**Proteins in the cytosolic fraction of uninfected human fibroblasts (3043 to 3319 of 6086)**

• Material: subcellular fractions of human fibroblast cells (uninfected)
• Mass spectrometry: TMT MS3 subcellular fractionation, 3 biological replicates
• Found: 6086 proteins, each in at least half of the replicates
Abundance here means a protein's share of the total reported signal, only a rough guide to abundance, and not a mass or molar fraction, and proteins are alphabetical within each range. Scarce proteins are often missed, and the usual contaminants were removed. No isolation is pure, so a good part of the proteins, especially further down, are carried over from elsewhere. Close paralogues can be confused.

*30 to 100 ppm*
Alanine--tRNA ligase, mitochondrial (AARS2) [Q5JTZ9]: known location: mitochondrion; Short/branched chain specific acyl-CoA dehydrogenase, mitochondrial (ACADSB) [P45954]: known location: mitochondrion; Beta-centractin (ACTR1B) [P42025]: known location: cytoplasm and cytoskeleton; Acylphosphatase-1 (ACYP1) [P07311]; Adhesion G protein-coupled receptor E5 (ADGRE5) [P48960]: known location: cell membrane and secreted; Aftiphilin (AFTPH) [Q6ULP2]: known location: cytoplasm and perinuclear region; Alpha-ketoglutarate-dependent dioxygenase alkB homolog 3 (ALKBH3) [Q96Q83]: known location: nucleus and cytoplasm; N-acetylglucosamine-6-phosphate deacetylase (AMDHD2) [Q9Y303]; Anaphase-promoting complex subunit 5 (ANAPC5) [Q9UJX4]: known location: nucleus and cytoplasm; Anoctamin-10 (ANO10) [Q9NW15]: known location: cell membrane; AP-3 complex subunit mu-2 (AP3M2) [P53677]: known location: Golgi and cytoplasmic vesicle membrane.
Rho GTPase-activating protein 10 (ARHGAP10) [A1A4S6]: known location: cytoplasm and perinuclear region; Rho guanine nucleotide exchange factor 6 (ARHGEF6) [Q15052]: known location: cell projection and lamellipodium; Armadillo repeat-containing X-linked protein 3 (ARMCX3) [Q9UH62]: known location: mitochondrion and cytoplasm; Ankyrin repeat and SOCS box protein 6 (ASB6) [Q9NWX5]: known location: cytoplasm; Tyrosine-protein kinase receptor UFO (AXL) [P30530]: known location: cell membrane; B-cell CLL/lymphoma 9-like protein (BCL9L) [Q86UU0]: known location: nucleus; Beclin-1 (BECN1) [Q14457]: known location: cytoplasm and Golgi; BH3-interacting domain death agonist (BID) [P55957]: known location: cytoplasm and mitochondrion; BCL2/adenovirus E1B 19 kDa protein-interacting protein 2 (BNIP2) [Q12982]: known location: cytoplasm and perinuclear region; BRCA1-associated protein (BRAP) [Q7Z569]: known location: cytoplasm; Integrator complex assembly factor BRAT1 (BRAT1) [Q6PJG6]: known location: nucleus and cytoplasm.
Breast cancer type 1 susceptibility protein (BRCA1) [P38398]: known location: nucleus and chromosome; Mitochondrial protein C2orf69 (C2orf69) [Q8N8R5]: known location: mitochondrion; Caspase-8 (CASP8) [Q14790]: known location: cytoplasm and nucleus; Centriolar coiled-coil protein of 110 kDa (CCP110) [O43303]: known location: cytoplasm and cytoskeleton; Cdc42 effector protein 1 (CDC42EP1) [Q00587]: known location: endomembrane system and cytoplasm; Cell division cycle-associated protein 2 (CDCA2) [Q69YH5]: known location: nucleus; Cyclin-dependent kinase 16 (CDK16) [Q00536]: known location: cytoplasm and cytoplasmic vesicle; Cyclin-dependent kinase 17 (CDK17) [Q00537]; Cerebellar degeneration-related protein 2-like (CDR2L) [Q86X02]; CUGBP Elav-like family member 1 (CELF1) [Q92879]: known location: nucleus and cytoplasm; Cell migration-inducing and hyaluronan-binding protein (CEMIP) [Q8WUJ3]: known location: nucleus and cytoplasm.
Centrosomal protein of 128 kDa (CEP128) [Q6ZU80]: known location: cytoplasm and cytoskeleton; Centrosomal protein of 135 kDa (CEP135) [Q66GS9]: known location: cytoplasm and cytoskeleton; Centrosomal protein of 44 kDa (CEP44) [Q9C0F1]: known location: cytoplasm and cytoskeleton; Centrosomal protein of 85 kDa (CEP85) [Q6P2H3]: known location: cytoplasm and cytoskeleton; Chromodomain-helicase-DNA-binding protein 2 (CHD2) [O14647]: known location: nucleus; Creatine kinase B-type (CKB) [P12277]: known location: cytoplasm and cytosol; Calponin-1 (CNN1) [P51911]; CCR4-NOT transcription complex subunit 9 (CNOT9) [Q92600]: known location: nucleus and cytoplasm; Collagen alpha-1(XVIII) chain (COL18A1) [P39060]: known location: secreted and extracellular space; COMM domain-containing protein 1 (COMMD1) [Q8N668]: known location: nucleus and cytoplasm; COMM domain-containing protein 3 (COMMD3) [Q9UBI1]: known location: cytoplasm and nucleus.
COMM domain-containing protein 7 (COMMD7) [Q86VX2]: known location: cytoplasmic vesicle; COMM domain-containing protein 8 (COMMD8) [Q9NX08]: known location: cytoplasm and nucleus; COMM domain-containing protein 9 (COMMD9) [Q9P000]: known location: nucleus and cytoplasmic vesicle; Inactive carboxypeptidase-like protein X2 (CPXM2) [Q8N436]: known location: secreted; Protein cereblon (CRBN) [Q96SW2]: known location: cytoplasm and nucleus; Peroxisomal carnitine O-octanoyltransferase (CROT) [Q9UKG9]: known location: peroxisome; NADH-cytochrome b5 reductase 1 (CYB5R1) [Q9UHQ9]: known location: membrane; Dystroglycan 1 (DAG1) [Q14118]: known location: secreted and extracellular space; Aspartate--tRNA ligase, mitochondrial (DARS2) [Q6PI48]: known location: mitochondrion; DAZ-associated protein 1 (DAZAP1) [Q96EP5]: known location: cytoplasm and nucleus; ATP-dependent RNA helicase DDX39A (DDX39A) [O00148]: known location: nucleus and cytoplasm.
Probable ATP-dependent RNA helicase DDX60 (DDX60) [Q8IY21]: known location: cytoplasm; DENN domain-containing protein 10 (DENND10) [Q8TCE6]: known location: late endosome; C-myc promoter-binding protein (DENND4A) [Q7Z401]: known location: nucleus; DENN domain-containing protein 5A (DENND5A) [Q6IQ26]: known location: Golgi; Probable ATP-dependent RNA helicase DHX37 (DHX37) [Q8IY37]: known location: nucleus and nucleolus; 5-hydroxymethyl-dUMP N-hydrolase (DNPH1) [O43598]: known location: cytoplasm and nucleus; Dedicator of cytokinesis protein 11 (DOCK11) [Q5JSL3]; Docking protein 1 (DOK1) [Q99704]: known location: cytoplasm and nucleus; Denticleless protein homolog (DTL) [Q9NZJ0]: known location: nucleus and cytoplasm; Transcription factor E2F4 (E2F4) [Q16254]: known location: nucleus; Enoyl-CoA delta isomerase 2 (ECI2) [O75521]: known location: mitochondrion and peroxisome.
Protein ECT2 (ECT2) [Q9H8V3]: known location: nucleus and cytoplasm; EEF1A lysine methyltransferase 2 (EEF1AKMT2) [Q5JPI9]: known location: cytoplasm and nucleus; Eukaryotic translation initiation factor 4E-binding protein 2 (EIF4EBP2) [Q13542]: known location: cytoplasm and nucleus; EGF domain-specific O-linked N-acetylglucosamine transferase (EOGT) [Q5NDL2]: known location: endoplasmic reticulum; E1A-binding protein p400 (EP400) [Q96L91]: known location: nucleus; EVI5-like protein (EVI5L) [Q96CN4]; Exosome complex component RRP45 (EXOSC9) [Q06265]: known location: cytoplasm and nucleus; FAS-associated death domain protein (FADD) [Q13158]: known location: cytoplasm; F-box only protein 9 (FBXO9) [Q9UK97]: known location: cytoplasm; FYVE, RhoGEF and PH domain-containing protein 1 (FGD1) [P98174]: known location: cytoplasm and cell projection; Fibroblast growth factor 1 (FGF1) [P05230]: known location: secreted and cytoplasm.
Peptidyl-prolyl cis-trans isomerase FKBP8 (FKBP8) [Q14318]: known location: mitochondrion; FLYWCH family member 2 (FLYWCH2) [Q96CP2]; Formin-1 (FMN1) [Q68DA7]: known location: nucleus and cytoplasm; Focadhesin (FOCAD) [Q5VW36]: known location: cell junction and focal adhesion; Gamma-aminobutyric acid receptor-associated protein-like 2 (GABARAPL2) [P60520]: known location: cytoplasmic vesicle and autophagosome; GA-binding protein alpha chain (GABPA) [Q06546]: known location: nucleus; Guanidinoacetate N-methyltransferase (GAMT) [Q14353]; Transcriptional repressor p66-alpha (GATAD2A) [Q86YP4]: known location: nucleus and chromosome; Gem-associated protein 4 (GEMIN4) [P57678]: known location: cytoplasm and nucleus; Glucose-induced degradation protein 8 homolog (GID8) [Q9NWU2]: known location: cytoplasm and nucleus; Beta-galactosidase (GLB1) [P16278]: known location: lysosome and cytoplasm.
Guanine nucleotide-binding protein G(I)/G(S)/G(T) subunit beta-1 (GNB1) [P62873]; Golgin subfamily A member 1 (GOLGA1) [Q92805]: known location: Golgi and cytoplasmic vesicle; Golgin subfamily A member 5 (GOLGA5) [Q8TBA6]: known location: Golgi; Golgi phosphoprotein 3 (GOLPH3) [Q9H4A6]: known location: Golgi and mitochondrion; EKC/KEOPS complex subunit GON7 (GON7) [Q9BXV9]: known location: nucleus; GPALPP motifs-containing protein 1 (GPALPP1) [Q8IXQ4]; G patch domain-containing protein 11 (GPATCH11) [Q8N954]: known location: chromosome and centromere; G patch domain-containing protein 8 (GPATCH8) [Q9UKJ3]; Progranulin (GRN) [P28799]: known location: secreted and lysosome; Maleylacetoacetate isomerase (GSTZ1) [O43708]: known location: cytoplasm; General transcription factor IIE subunit 1 (GTF2E1) [P29083]: known location: nucleus.
G2 and S phase-expressed protein 1 (GTSE1) [Q9NYZ3]: known location: cytoplasm and cytoskeleton; Histone deacetylase 1 (HDAC1) [Q13547]: known location: nucleus; HEAT repeat-containing protein 5A (HEATR5A) [Q86XA9]; Beta-hexosaminidase subunit alpha (HEXA) [P06865]: known location: lysosome; 3-hydroxyisobutyrate dehydrogenase, mitochondrial (HIBADH) [P31937]: known location: mitochondrion; Protein Hikeshi (HIKESHI) [Q53FT3]: known location: cytoplasm and cytosol; Huntingtin-interacting protein 1-related protein (HIP1R) [O75146]: known location: cytoplasm and perinuclear region; High mobility group nucleosome-binding domain-containing protein 5 (HMGN5) [P82970]: known location: nucleus; Histamine N-methyltransferase (HNMT) [P50135]: known location: cytoplasm; Heat shock 70 kDa protein 1-like (HSPA1L) [P34931]; Checkpoint protein HUS1 (HUS1) [O60921]: known location: nucleus and cytoplasm.
Hyccin (HYCC1) [Q9BYI3]: known location: cytoplasm and cytosol; Isocitrate dehydrogenase [NAD] subunit beta, mitochondrial (IDH3B) [O43837]: known location: mitochondrion; Protein Red (IK) [Q13123]: known location: nucleus and nucleoplasm; 2-hydroxyacyl-CoA lyase 2 (ILVBL) [A1L0T0]: known location: endoplasmic reticulum; Integrator complex subunit 1 (INTS1) [Q8N201]: known location: nucleus; Ubiquitin-like protein ISG15 (ISG15) [P05161]: known location: cytoplasm and secreted; Integrin alpha-11 (ITGA11) [Q9UKX5]: known location: membrane; Integrin alpha-6 (ITGA6) [P23229]: known location: cell membrane; Intersectin-2 (ITSN2) [Q9NZM3]: known location: cytoplasm; Probable JmjC domain-containing histone demethylation protein 2C (JMJD1C) [Q15652]: known location: nucleus; Katanin p60 ATPase-containing subunit A1 (KATNA1) [O75449]: known location: cytoplasm and midbody.
Katanin p80 WD40 repeat-containing subunit B1 (KATNB1) [Q9BVA0]: known location: cytoplasm and cytoskeleton; Uncharacterized protein KIAA0930 (KIAA0930) [Q6ICG6]; Kinase D-interacting substrate of 220 kDa (KIDINS220) [Q9ULH0]: known location: membrane and late endosome; Kelch domain-containing protein 4 (KLHDC4) [Q8TBB5]; Kelch-like protein 11 (KLHL11) [Q9NVR0]; Histone-lysine N-methyltransferase 2D (KMT2D) [O14686]: known location: nucleus; KRR1 small subunit processome component homolog (KRR1) [Q13601]: known location: nucleus and nucleolus; Kynurenine--oxoglutarate transaminase 1 (KYAT1) [Q16773]: known location: cytoplasm and cytosol; Serine/threonine-protein kinase LATS1 (LATS1) [O95835]: known location: cytoplasm and cytoskeleton; DNA ligase 4 (LIG4) [P49917]: known location: nucleus; Lethal(2) giant larvae protein homolog 1 (LLGL1) [Q15334]: known location: early endosome membrane and Golgi.
G-protein coupled receptor-associated protein LMBRD2 (LMBRD2) [Q68DH5]: known location: cell membrane; Leucine-rich repeat-containing protein 42 (LRRC42) [Q9Y546]; Putative RNA-binding protein Luc7-like 1 (LUC7L) [Q9NQ29]; Mitogen-activated protein kinase kinase kinase 2 (MAP3K2) [Q9Y2U5]: known location: cytoplasm and nucleus; Mitogen-activated protein kinase 7 (MAPK7) [Q13164]: known location: cytoplasm and nucleus; C-Jun-amino-terminal kinase-interacting protein 3 (MAPK8IP3) [Q9UPT6]: known location: cytoplasm and Golgi; MAP kinase-activated protein kinase 3 (MAPKAPK3) [Q16644]: known location: nucleus and cytoplasm; Serine/threonine-protein kinase MARK2 (MARK2) [Q7KZI7]: known location: cell membrane and cytoplasm; Mannan-binding lectin serine protease 1 (MASP1) [P48740]: known location: secreted; Microtubule-associated serine/threonine-protein kinase 2 (MAST2) [Q6P0Q8]: known location: cytoplasm and cytoskeleton; Magnesium-dependent phosphatase 1 (MDP1) [Q86V88].
Mediator of RNA polymerase II transcription subunit 29 (MED29) [Q9NX70]: known location: nucleus; RNA N(6)-adenosine-methyltransferase METTL16 (METTL16) [Q86W50]: known location: nucleus and cytoplasm; Misshapen-like kinase 1 (MINK1) [Q8N4C8]: known location: cytoplasm and postsynaptic density; Multiple inositol polyphosphate phosphatase 1 (MINPP1) [Q9UNW1]: known location: endoplasmic reticulum and secreted; Mixed lineage kinase domain-like protein (MLKL) [Q8NB16]: known location: cytoplasm and cell membrane; Methylmalonyl-CoA mutase, mitochondrial (MMUT) [P22033]: known location: mitochondrion and cytoplasm; Molybdenum cofactor sulfurase (MOCOS) [Q96EN8]; Small ribosomal subunit protein uS7m (MRPS7) [Q9Y2R9]: known location: mitochondrion; DNA mismatch repair protein Msh3 (MSH3) [P20585]; Phosphatidylinositol-3-phosphate phosphatase MTMR1 (MTMR1) [Q13613]: known location: cell membrane and cytoplasm; Myotubularin-related protein 10 (MTMR10) [Q9NXD2].
Myotubularin-related protein 9 (MTMR9) [Q96QG7]: known location: cytoplasm and cell projection; Protein MTSS 2 (MTSS2) [Q765P7]: known location: cytoplasm and cell projection; Multivesicular body subunit 12A (MVB12A) [Q96EY5]: known location: cytoplasm and nucleus; Matrix remodeling-associated protein 8 (MXRA8) [Q9BRK3]: known location: cell membrane and cell junction; Glutamine-dependent NAD(+) synthetase (NADSYN1) [Q6IA69]; Arylamine N-acetyltransferase 1 (NAT1) [P18440]: known location: cytoplasm; Condensin-2 complex subunit D3 (NCAPD3) [P42695]: known location: nucleus; Cytoplasmic protein NCK2 (NCK2) [O43639]: known location: cytoplasm and endoplasmic reticulum; Nuclear receptor coactivator 3 (NCOA3) [Q9Y6Q9]: known location: cytoplasm and nucleus; Negative elongation factor B (NELFB) [Q8WX92]: known location: nucleus; Neudesin (NENF) [Q9UMX5]: known location: secreted and extracellular space.
Ninein (NIN) [Q8N4C6]: known location: cytoplasm and cytoskeleton; Neurogenic locus notch homolog protein 2 (NOTCH2) [Q04721]: known location: cell membrane and nucleus; Nephrocystin-3 (NPHP3) [Q7Z494]: known location: cell projection and cilium; Nucleoplasmin-3 (NPM3) [O75607]: known location: nucleus and nucleolus; Cancer-related nucleoside-triphosphatase (NTPCR) [Q9BSD7]; ORC ubiquitin ligase 1 (OBI1) [Q5W0B1]: known location: chromosome; Protein OS-9 (OS9) [Q13438]: known location: endoplasmic reticulum; Oxysterol-binding protein-related protein 8 (OSBPL8) [Q9BZF1]: known location: endoplasmic reticulum and nucleus; Succinyl-CoA:3-ketoacid coenzyme A transferase 1, mitochondrial (OXCT1) [P55809]: known location: mitochondrion; Protein mono-ADP-ribosyltransferase PARP9 (PARP9) [Q8IXQ6]: known location: cytoplasm and cytosol; Procollagen C-endopeptidase enhancer 1 (PCOLCE) [Q15113]: known location: secreted.
Pyruvate dehydrogenase phosphatase regulatory subunit, mitochondrial (PDPR) [Q8NCN5]: known location: mitochondrion; Chronophin (PDXP) [Q96GD0]: known location: cytoplasm and cytosol; Prefoldin subunit 4 (PFDN4) [Q9NQP4]: known location: nucleus and cytoplasm; Phosphatase and actin regulator 2 (PHACTR2) [O75167]: known location: membrane; Peptidyl-prolyl cis-trans isomerase NIMA-interacting 4 (PIN4) [Q9Y237]: known location: nucleus and nucleolus; PI-PLC X domain-containing protein 3 (PLCXD3) [Q63HM9]: known location: cytoplasm; Phosphomevalonate kinase (PMVK) [Q15126]: known location: cytoplasm and cytosol; DNA polymerase epsilon subunit 3 (POLE3) [Q9NRF9]: known location: nucleus; Periostin (POSTN) [Q15063]: known location: Golgi and secreted; Protein phosphatase 1 regulatory subunit 37 (PPP1R37) [O75864]; Serine/threonine-protein phosphatase 2A 55 kDa regulatory subunit B delta isoform (PPP2R2D) [Q66LE6]: known location: cytoplasm.
Serine/threonine-protein phosphatase 4 regulatory subunit 3B (PPP4R3B) [Q5MIZ7]: known location: cytoplasm and cytoskeleton; Polyglutamine-binding protein 1 (PQBP1) [O60828]: known location: nucleus and cytoplasmic granule; Protein prenyltransferase alpha subunit repeat-containing protein 1 (PTAR1) [Q7Z6K3]; Putative peptidyl-tRNA hydrolase PTRHD1 (PTRHD1) [Q6GMV3]; Pumilio homolog 2 (PUM2) [Q8TB72]: known location: cytoplasm and cytoplasmic granule; Pumilio homolog 3 (PUM3) [Q15397]: known location: nucleus and nucleolus; Ras-related protein Rab-2B (RAB2B) [Q8WUD1]: known location: cell membrane and endoplasmic reticulum; Guanine nucleotide exchange factor for Rab-3A (RAB3IL1) [Q8TBN0]; Ras-related protein Rab-4B (RAB4B) [P61018]: known location: cell membrane and early endosome membrane; Rac GTPase-activating protein 1 (RACGAP1) [Q9H0H5]: known location: nucleus and cytoplasm; Ran-binding protein 6 (RANBP6) [O60518]: known location: cytoplasm and nucleus.
Ras association domain-containing protein 1 (RASSF1) [Q9NS23]: known location: cytoplasm and cytoskeleton; Ribonucleoprotein PTB-binding 1 (RAVER1) [Q8IY67]: known location: nucleus and cytoplasm; Probable RNA-binding protein 19 (RBM19) [Q9Y4C8]: known location: nucleus and nucleolus; RNA-binding protein 6 (RBM6) [P78332]: known location: nucleus; RNA-binding motif, single-stranded-interacting protein 2 (RBMS2) [Q15434]: known location: nucleus; RNA-binding motif, single-stranded-interacting protein 3 (RBMS3) [Q6XE24]: known location: cytoplasm; RNA-binding protein with multiple splicing (RBPMS) [Q93062]: known location: nucleus and cytoplasm; Receptor expression-enhancing protein 3 (REEP3) [Q6NUK4]: known location: endoplasmic reticulum; Replication factor C subunit 3 (RFC3) [P40938]: known location: nucleus; Regulator of G-protein signaling 10 (RGS10) [O43665]: known location: cytoplasm and cytosol; 2-iminobutanoate/2-iminopropanoate deaminase (RIDA) [P52758]: known location: cytoplasm and nucleus.
E3 ubiquitin-protein ligase RNF123 (RNF123) [Q5XPI4]: known location: cytoplasm; Regulation of nuclear pre-mRNA domain-containing protein 1B (RPRD1B) [Q9NQG5]: known location: nucleus; Regulation of nuclear pre-mRNA domain-containing protein 2 (RPRD2) [Q5VT52]; Replication termination factor 2 (RTF2) [Q9BY42]: known location: chromosome; Retrotransposon Gag-like protein 8C (RTL8C) [A6ZKI3]; Protein S100-A3 (S100A3) [P33764]: known location: cytoplasm; Sterile alpha motif domain-containing protein 9-like (SAMD9L) [Q8IVG5]: known location: early endosome and mitochondrion; SR-related and CTD-associated factor 8 (SCAF8) [Q9UPN6]: known location: nucleus; Protein scribble homolog (SCRIB) [Q14160]: known location: cell membrane and cell junction; Serologically defined colon cancer antigen 8 (SDCCAG8) [Q86SQ7]: known location: cytoplasm and cytoskeleton; Serpin B9 (SERPINB9) [P50453]: known location: cytoplasm.
Histone-lysine N-methyltransferase SETD2 (SETD2) [Q9BYW2]: known location: nucleus and chromosome; Probable helicase senataxin (SETX) [Q7Z333]: known location: nucleus and nucleoplasm; Leucine-rich repeat protein SHOC-2 (SHOC2) [Q9UQ13]: known location: cytoplasm and nucleus; Electrogenic aspartate/glutamate antiporter SLC25A12, mitochondrial (SLC25A12) [O75746]: known location: mitochondrion; Stromal membrane-associated protein 1 (SMAP1) [Q8IYB5]: known location: cell membrane; Nonsense-mediated mRNA decay factor SMG7 (SMG7) [Q92540]: known location: cytoplasm and nucleus; Survival of motor neuron-related-splicing factor 30 (SMNDC1) [O75940]: known location: nucleus and cajal body; SNF-related serine/threonine-protein kinase (SNRK) [Q9NRH2]: known location: nucleus; U2 small nuclear ribonucleoprotein A' (SNRPA1) [P09661]: known location: nucleus; Beta-2-syntrophin (SNTB2) [Q13425]: known location: membrane and cytoplasmic vesicle; Kinetochore protein Spc24 (SPC24) [Q8NBT2]: known location: nucleus and chromosome.
Cytospin-B (SPECC1) [Q5M775]: known location: nucleus and membrane; Serine palmitoyltransferase 2 (SPTLC2) [O15270]: known location: endoplasmic reticulum; Helicase SRCAP (SRCAP) [Q6ZRS2]: known location: nucleus; Serine/arginine-rich splicing factor 5 (SRSF5) [Q13243]: known location: nucleus; Dolichyl-diphosphooligosaccharide--protein glycosyltransferase subunit STT3A (STT3A) [P46977]: known location: endoplasmic reticulum; Syntaxin-5 (STX5) [Q13190]: known location: endoplasmic reticulum and Golgi; SURP and G-patch domain-containing protein 2 (SUGP2) [Q8IX01]: known location: nucleus; TGF-beta-activated kinase 1 and MAP3K7-binding protein 2 (TAB2) [Q9NYJ8]: known location: membrane and endosome membrane; Alpha-globin transcription factor CP2 (TFCP2) [Q12800]: known location: nucleus; Transcription factor Dp-1 (TFDP1) [Q14186]: known location: nucleus and cytoplasm; Transcription factor E3 (TFE3) [P19532]: known location: cytoplasm and cytosol.
Protein TMED8 (TMED8) [Q6PL24]; Transmembrane protein 87B (TMEM87B) [Q96K49]: known location: Golgi; Tropomodulin-1 (TMOD1) [P28289]: known location: cytoplasm and cytoskeleton; Tropomodulin-2 (TMOD2) [Q9NZR1]: known location: cytoplasm and cytoskeleton; EKC/KEOPS complex subunit TP53RK (TP53RK) [Q96S44]: known location: cytoplasm and nucleus; Trafficking protein particle complex subunit 3 (TRAPPC3) [O43617]: known location: Golgi and endoplasmic reticulum; Trafficking protein particle complex subunit 5 (TRAPPC5) [Q8IUR0]: known location: Golgi and endoplasmic reticulum; Tripartite motif-containing protein 2 (TRIM2) [Q9C040]: known location: cytoplasm; E3 ubiquitin-protein ligase TRIM33 (TRIM33) [Q9UPN9]: known location: nucleus; tRNA (uracil-5-)-methyltransferase homolog A (TRMT2A) [Q8IZ69]: known location: cytoplasm and cytosol; Thioredoxin-like protein 4A (TXNL4A) [P83876]: known location: nucleus.
Ubiquitin-like protein 5 (UBL5) [Q9BZL1]: known location: cytoplasm and nucleus; UBX domain-containing protein 6 (UBXN6) [Q9BZV1]: known location: cytoplasm and cytosol; Uridine-cytidine kinase 1 (UCK1) [Q9HA47]; Uridine phosphorylase 1 (UPP1) [Q16831]; Ubiquitin carboxyl-terminal hydrolase 28 (USP28) [Q96RU2]: known location: nucleus and nucleoplasm; Ubiquitin carboxyl-terminal hydrolase 48 (USP48) [Q86UV5]: known location: cytoplasm and nucleus; U3 small nucleolar RNA-associated protein 6 homolog (UTP6) [Q9NYH9]: known location: nucleus and nucleolus; Vacuolar protein sorting-associated protein 37B (VPS37B) [Q9H9H4]: known location: late endosome membrane; WW domain-binding protein 11 (WBP11) [Q9Y2W2]: known location: nucleus and cytoplasm; WD repeat-containing protein 41 (WDR41) [Q9HAD4]: known location: cytoplasm; WD repeat-containing protein 48 (WDR48) [Q8TAF3]: known location: nucleus and cytoplasm.
WD repeat-containing protein 7 (WDR7) [Q9Y4E6]; Wolframin (WFS1) [O76024]: known location: endoplasmic reticulum and cytoplasmic vesicle; Pre-mRNA-splicing regulator WTAP (WTAP) [Q15007]: known location: nucleus and nucleoplasm; Protein WWC3 (WWC3) [Q9ULE0]: known location: cytoplasm and cytosol; Xylulose kinase (XYLB) [O75191]; YTH domain-containing protein 1 (YTHDC1) [Q96MU7]: known location: nucleus; Zinc finger CCHC domain-containing protein 8 (ZCCHC8) [Q6NZY4]: known location: nucleus and nucleoplasm; Zinc finger E-box-binding homeobox 1 (ZEB1) [P37275]: known location: nucleus; mRNA decay activator protein ZFP36L2 (ZFP36L2) [P47974]: known location: nucleus and cytoplasm; Abscission/NoCut checkpoint regulator (ZFYVE19) [Q96K21]: known location: cytoplasm and cytoskeleton; Zinc finger FYVE domain-containing protein 9 (ZFYVE9) [O95405]: known location: cytoplasm and early endosome membrane.
MYND-type zinc finger-containing chromatin reader ZMYND8 (ZMYND8) [Q9ULU4]: known location: nucleus and chromosome; Protein zyg-11 homolog B (ZYG11B) [Q9C0D3]: known location: cytoplasm.